== MGAL_10B033427 – Translocon-associated protein subunit delta in Mytilus galloprovincialis ==

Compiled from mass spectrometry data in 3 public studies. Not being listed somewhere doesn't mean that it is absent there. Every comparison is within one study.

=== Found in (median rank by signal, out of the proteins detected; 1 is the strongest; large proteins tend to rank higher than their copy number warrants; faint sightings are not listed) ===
oocytes	no. 650 of 2700 (1 study)
hemocytes	no. 440 of 1100 (1 study)
gill	no. 1100 of 3600 (1 study)